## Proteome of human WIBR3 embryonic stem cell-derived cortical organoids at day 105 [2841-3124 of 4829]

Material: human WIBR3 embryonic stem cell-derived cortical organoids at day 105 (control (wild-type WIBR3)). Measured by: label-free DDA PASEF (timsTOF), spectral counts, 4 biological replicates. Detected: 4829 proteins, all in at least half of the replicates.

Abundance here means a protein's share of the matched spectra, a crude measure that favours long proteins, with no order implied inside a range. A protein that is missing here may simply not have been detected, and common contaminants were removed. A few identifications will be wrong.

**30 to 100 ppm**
gene name	protein name
AAR2	Protein AAR2 homolog
ADA	Adenosine deaminase
ADAM10	Disintegrin and metalloproteinase domain-containing protein 10
ADO	2-aminoethanethiol dioxygenase
ADSS2	Adenylosuccinate synthetase isozyme 2
AGA	N(4)-(beta-N-acetylglucosaminyl)-L-asparaginase
ALG9	Alpha-1,2-mannosyltransferase ALG9
AMER2	APC membrane recruitment protein 2
ANAPC1	Anaphase-promoting complex subunit 1
ANXA11	Annexin A11
AP2S1	AP-2 complex subunit sigma
ARB2A	Cotranscriptional regulator ARB2A
ARFIP2	Arfaptin-2
ARHGAP12	Rho GTPase-activating protein 12
ARL2BP	ADP-ribosylation factor-like protein 2-binding protein
ARMC1	Armadillo repeat-containing protein 1
ARMC8	Armadillo repeat-containing protein 8
ATF7IP	Activating transcription factor 7-interacting protein 1
ATL2	Atlastin-2
ATP2C1	Calcium-transporting ATPase type 2C member 1
ATP6V1F	V-type proton ATPase subunit F
ATPAF2	ATP synthase mitochondrial F1 complex assembly factor 2
BACC1	BPTF-associated chromatin complex component 1
BAG2	BAG family molecular chaperone regulator 2
BPHL	Serine hydrolase BPHL
C11orf54	Ester hydrolase C11orf54
CAMK1D	Calcium/calmodulin-dependent protein kinase type 1D
CAMK2B	Calcium/calmodulin-dependent protein kinase type II subunit beta
CAPG	Macrophage-capping protein
CASP6	Caspase-6
CASTOR2	Cytosolic arginine sensor for mTORC1 subunit 2
CCZ1B	Vacuolar fusion protein CCZ1 homolog B
CD2BP2	CD2 antigen cytoplasmic tail-binding protein 2
CD63	CD63 antigen
CDC42BPA	Serine/threonine-protein kinase MRCK alpha
CDC73	Parafibromin
CDH13	Cadherin-13
CDK16	Cyclin-dependent kinase 16
CERS2	Ceramide synthase 2
CFAP36	Cilia- and flagella-associated protein 36
CFDP1	Craniofacial development protein 1
CHD8	Chromodomain-helicase-DNA-binding protein 8
CHID1	Chitinase domain-containing protein 1
CHMP1B	Charged multivesicular body protein 1b
CHMP2B	Charged multivesicular body protein 2b
CHMP6	Charged multivesicular body protein 6
CNPY3	Protein canopy homolog 3
COG1	Conserved oligomeric Golgi complex subunit 1
COMMD3	COMM domain-containing protein 3
COQ8A	Atypical kinase COQ8A, mitochondrial
CPSF2	Cleavage and polyadenylation specificity factor subunit 2
CPT1A	Carnitine O-palmitoyltransferase 1, liver isoform
CREB1	Cyclic AMP-responsive element-binding protein 1
CSRP2	Cysteine and glycine-rich protein 2
CTSH	Pro-cathepsin H
CYP1B1	Cytochrome P450 1B1
DAAM1	Disheveled-associated activator of morphogenesis 1
DBR1	Lariat debranching enzyme
DDT	D-dopachrome decarboxylase
DEGS1	Sphingolipid delta(4)-desaturase DES1
DGUOK	Deoxyguanosine kinase, mitochondrial
DHTKD1	2-oxoadipate dehydrogenase complex component E1
DPM1	Dolichol-phosphate mannosyltransferase subunit 1
DTD1	D-aminoacyl-tRNA deacylase 1
EBF3	Transcription factor COE3
EEFSEC	Selenocysteine-specific elongation factor
EIF3K	Eukaryotic translation initiation factor 3 subunit K
ELAVL4	ELAV-like protein 4
ELMOD2	ELMO domain-containing protein 2
ELP2	Elongator complex protein 2
EMC7	Endoplasmic reticulum membrane protein complex subunit 7
EPN2	Epsin-2
EPS8	Epidermal growth factor receptor kinase substrate 8
ERP44	Endoplasmic reticulum resident protein 44
FAM91A1	Protein FAM91A1
FIS1	Mitochondrial fission 1 protein
FKBP1A	Peptidyl-prolyl cis-trans isomerase FKBP1A
FKBP5	Peptidyl-prolyl cis-trans isomerase FKBP5
FSTL1	Follistatin-related protein 1
GAR1	H/ACA ribonucleoprotein complex subunit 1
GIT2	ARF GTPase-activating protein GIT2
GKAP1	G kinase-anchoring protein 1
GM2A	Ganglioside GM2 activator
GMPPA	Mannose-1-phosphate guanylyltransferase regulatory subunit alpha
GPC2	Glypican-2
GPD1L	Glycerol-3-phosphate dehydrogenase 1-like protein
GPT2	Alanine aminotransferase 2
GPX7	Glutathione peroxidase 7
GRID2	Glutamate receptor ionotropic, delta-2
GSTK1	Glutathione S-transferase kappa 1
GSTZ1	Maleylacetoacetate isomerase
GTF2F2	General transcription factor IIF subunit 2
GUSB	Beta-glucuronidase
H2BC18	Histone H2B type 2-F
HS1BP3	HCLS1-binding protein 3
HSD17B7	3-keto-steroid reductase/17-beta-hydroxysteroid dehydrogenase 7
HTRA2	Serine protease HTRA2, mitochondrial
IFT81	Intraflagellar transport protein 81 homolog
IMPACT	Protein IMPACT
INTS7	Integrator complex subunit 7
IRF2BP2	Interferon regulatory factor 2-binding protein 2
ITPA	Inosine triphosphate pyrophosphatase
JAGN1	Protein jagunal homolog 1
KALRN	Kalirin
KMT2A	Histone-lysine N-methyltransferase 2A
KPNA6	Importin subunit alpha-7
LAS1L	Ribosomal biogenesis protein LAS1L
LDAH	Lipid droplet-associated hydrolase
LDB1	LIM domain-binding protein 1
LIPA	Lysosomal acid lipase/cholesteryl ester hydrolase
LMAN2L	VIP36-like protein
LMTK3	Serine/threonine-protein kinase LMTK3
LNPEP	Leucyl-cystinyl aminopeptidase
LRRN1	Leucine-rich repeat neuronal protein 1
LSM1	U6 snRNA-associated Sm-like protein LSm1
LSM2	U6 snRNA-associated Sm-like protein LSm2
MAD1L1	Mitotic spindle assembly checkpoint protein MAD1
MARCKSL1	MARCKS-related protein
MCU	Calcium uniporter protein, mitochondrial
MEAK7	MTOR-associated protein MEAK7
MGST3	Glutathione S-transferase 3, mitochondrial
MIOS	GATOR2 complex protein MIOS
MMAB	Corrinoid adenosyltransferase MMAB
MPV17	Mitochondrial inner membrane protein Mpv17
MRPL13	Large ribosomal subunit protein uL13m
MRPL3	Large ribosomal subunit protein uL3m
MRPL37	Large ribosomal subunit protein mL37
MRPL9	Large ribosomal subunit protein bL9m
MRPS2	Small ribosomal subunit protein uS2m
MRPS23	Small ribosomal subunit protein mS23
MRPS34	Small ribosomal subunit protein mS34
MRPS9	Small ribosomal subunit protein uS9m
MRTO4	mRNA turnover protein 4 homolog
MTM1	Myotubularin
NAA25	N-alpha-acetyltransferase 25, NatB auxiliary subunit
NAA35	N-alpha-acetyltransferase 35, NatC auxiliary subunit
NAA50	N-alpha-acetyltransferase 50
NCALD	Neurocalcin-delta
NCEH1	Neutral cholesterol ester hydrolase 1
NDUFA5	NADH dehydrogenase [ubiquinone] 1 alpha subcomplex subunit 5
NDUFA8	NADH dehydrogenase [ubiquinone] 1 alpha subcomplex subunit 8
NDUFB9	NADH dehydrogenase [ubiquinone] 1 beta subcomplex subunit 9
NDUFS4	NADH dehydrogenase [ubiquinone] iron-sulfur protein 4, mitochondrial
NDUFS6	NADH dehydrogenase [ubiquinone] iron-sulfur protein 6, mitochondrial
NF1	Neurofibromin
NFIA	Nuclear factor 1 A-type
NGEF	Ephexin-1
NMNAT1	Nicotinamide/nicotinic acid mononucleotide adenylyltransferase 1
NPC2	NPC intracellular cholesterol transporter 2
NRM	Nurim
NRP1	Neuropilin-1
NSD3	Histone-lysine N-methyltransferase NSD3
NTPCR	Cancer-related nucleoside-triphosphatase
NUBP2	Cytosolic Fe-S cluster assembly factor NUBP2
NUFIP2	FMR1-interacting protein NUFIP2
OSBPL6	Oxysterol-binding protein-related protein 6
OXA1L	Mitochondrial inner membrane protein OXA1L
P4HA2	Prolyl 4-hydroxylase subunit alpha-2
PAAF1	Proteasomal ATPase-associated factor 1
PAF1	RNA polymerase II-associated factor 1 homolog
PBX1	Pre-B-cell leukemia transcription factor 1
PCDHA4	Protocadherin alpha-4
PCIF1	mRNA (2'-O-methyladenosine-N(6)-)-methyltransferase
PDP1	[Pyruvate dehydrogenase [acetyl-transferring]]-phosphatase 1, mitochondrial
PDPK1	3-phosphoinositide-dependent protein kinase 1
PDZD11	PDZ domain-containing protein 11
PEF1	Peflin
PEG10	Retrotransposon-derived protein PEG10
PELO	Protein pelota homolog
PEX11B	Peroxisomal membrane protein 11B
PFDN4	Prefoldin subunit 4
PHKA2	Phosphorylase b kinase regulatory subunit alpha, liver isoform
PIK3C2A	Phosphatidylinositol 4-phosphate 3-kinase C2 domain-containing subunit alpha
PLBD2	Putative phospholipase B-like 2
PLCB3	1-phosphatidylinositol 4,5-bisphosphate phosphodiesterase beta-3
PLGRKT	Plasminogen receptor (KT)
PLXNB1	Plexin-B1
POLB	DNA polymerase beta
PPFIA1	Liprin-alpha-1
PPIF	Peptidyl-prolyl cis-trans isomerase F, mitochondrial
PPM1E	Protein phosphatase 1E
PPP4C	Serine/threonine-protein phosphatase 4 catalytic subunit
PRKCE	Protein kinase C epsilon type
PRKG1	cGMP-dependent protein kinase 1
PSEN1	Presenilin-1
PSMD9	26S proteasome non-ATPase regulatory subunit 9
PSMG2	Proteasome assembly chaperone 2
PTGES3	Prostaglandin E synthase 3
PXN	Paxillin
PYCR3	Pyrroline-5-carboxylate reductase 3
RAB3D	Ras-related protein Rab-3D
RAB8A	Ras-related protein Rab-8A
RABL3	Rab-like protein 3
RALA	Ras-related protein Ral-A
RAPGEF2	Rap guanine nucleotide exchange factor 2
RBM22	Pre-mRNA-splicing factor RBM22
REEP2	Receptor expression-enhancing protein 2
REPS1	RalBP1-associated Eps domain-containing protein 1
RETREG3	Reticulophagy regulator 3
REXO2	Oligoribonuclease, mitochondrial
RFC1	Replication factor C subunit 1
RHBDD2	Rhomboid domain-containing protein 2
RILPL1	RILP-like protein 1
RING1	E3 ubiquitin-protein ligase RING1
RMDN1	Regulator of microtubule dynamics protein 1
RNF170	E3 ubiquitin-protein ligase RNF170
RNF2	E3 ubiquitin-protein ligase RING2
RNPS1	RNA-binding protein with serine-rich domain 1
RPAP1	RNA polymerase II-associated protein 1
RPL12	Large ribosomal subunit protein uL11
RPS6KA5	Ribosomal protein S6 kinase alpha-5
RRM2B	Ribonucleoside-diphosphate reductase subunit M2 B
RTL8C	Retrotransposon Gag-like protein 8C
S100A11	Protein S100-A11
SALL2	Sal-like protein 2
SCLY	Selenocysteine lyase
SERINC1	Serine incorporator 1
SEZ6L2	Seizure 6-like protein 2
SF3B4	Splicing factor 3B subunit 4
SF3B6	Splicing factor 3B subunit 6
SGTB	Small glutamine-rich tetratricopeptide repeat-containing protein beta
SHOC2	Leucine-rich repeat protein SHOC-2
SIGMAR1	Sigma non-opioid intracellular receptor 1
SLC16A2	Monocarboxylate transporter 8
SLC25A4	ADP/ATP translocase 1
SLC25A46	Mitochondrial outer membrane protein SLC25A46
SLC41A3	Solute carrier family 41 member 3
SLIRP	SRA stem-loop-interacting RNA-binding protein, mitochondrial
SMAD2	Mothers against decapentaplegic homolog 2
SMARCC1	SWI/SNF complex subunit SMARCC1
SMYD5	Protein-lysine N-trimethyltransferase SMYD5
SNRPC	U1 small nuclear ribonucleoprotein C
SPTLC1	Serine palmitoyltransferase 1
SQOR	Sulfide:quinone oxidoreductase, mitochondrial
SRGAP1	SLIT-ROBO Rho GTPase-activating protein 1
STK26	Serine/threonine-protein kinase 26
STK38L	Serine/threonine-protein kinase 38-like
STS	Steryl-sulfatase
STT3B	Dolichyl-diphosphooligosaccharide--protein glycosyltransferase subunit STT3B
STX16	Syntaxin-16
STX6	Syntaxin-6
SULT1A1	Sulfotransferase 1A1
SUMO2	Small ubiquitin-related modifier 2
SUMO3	Small ubiquitin-related modifier 3
TAB1	TGF-beta-activated kinase 1 and MAP3K7-binding protein 1
TARS3	Threonine--tRNA ligase 2, cytoplasmic
TCAF1	TRPM8 channel-associated factor 1
THOC3	THO complex subunit 3
TIGAR	Fructose-2,6-bisphosphatase TIGAR
TMED8	Protein TMED8
TMEM192	Transmembrane protein 192
TMEM245	Transmembrane protein 245
TMSB10	Thymosin beta-10
TMX4	Thioredoxin-related transmembrane protein 4
TP53RK	EKC/KEOPS complex subunit TP53RK
TRIM33	E3 ubiquitin-protein ligase TRIM33
TRIM46	Tripartite motif-containing protein 46
TRIP11	Thyroid receptor-interacting protein 11
TSC1	Hamartin
TST	Thiosulfate sulfurtransferase
TTC5	Tetratricopeptide repeat protein 5
TUBA4A	Tubulin alpha-4A chain
TUSC3	Dolichyl-diphosphooligosaccharide--protein glycosyltransferase subunit TUSC3
TXNDC12	Thioredoxin domain-containing protein 12
TXNDC17	Thioredoxin domain-containing protein 17
TXNDC9	Thioredoxin domain-containing protein 9
TXNRD2	Thioredoxin reductase 2, mitochondrial
UBL4A	Ubiquitin-like protein 4A
UBR1	E3 ubiquitin-protein ligase UBR1
UEVLD	Ubiquitin-conjugating enzyme E2 variant 3
UQCC1	Ubiquinol-cytochrome c reductase complex assembly factor 1
UQCR10	Cytochrome b-c1 complex subunit 9
USP48	Ubiquitin carboxyl-terminal hydrolase 48
VASP	Vasodilator-stimulated phosphoprotein
VIPAS39	Spermatogenesis-defective protein 39 homolog
VPS28	Vacuolar protein sorting-associated protein 28 homolog
VPS8	Vacuolar protein sorting-associated protein 8 homolog
WASF2	Actin-binding protein WASF2
WDR45B	WD repeat domain phosphoinositide-interacting protein 3
WWOX	WW domain-containing oxidoreductase
XAB2	Pre-mRNA-splicing factor SYF1
ZC3H11A	Zinc finger CCCH domain-containing protein 11A
ZNF22	Zinc finger protein 22
ZRANB2	Zinc finger Ran-binding domain-containing protein 2